Vitis vinifera VIT_05s0020g04900 – Ureidoglycolate hydrolase

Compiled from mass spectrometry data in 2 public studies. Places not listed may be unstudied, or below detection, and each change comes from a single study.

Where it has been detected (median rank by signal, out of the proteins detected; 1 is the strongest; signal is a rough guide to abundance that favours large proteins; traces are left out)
berry skin (Vitis vinifera with Vitis labrusca); #270 of 820 (1 study)
berry skin; #320 of 1000 (1 study)
berry skin (Vitis vinifera with Vitis berlandieri with Vitis riparia); #370 of 1000 (1 study)
leaf petiole; #730 of 3900 (1 study)
leaf petiole (Vitis vinifera with Grapevine red blotch virus); #770 of 4000 (1 study)
leaf (Vitis vinifera with Grapevine red blotch virus); #830 of 3000 (1 study)
leaf; #850 of 2900 (1 study)
young leaf (Vitis vinifera with Grapevine red blotch virus); #1000 of 2400 (1 study)
young leaf; #1000 of 2400 (1 study)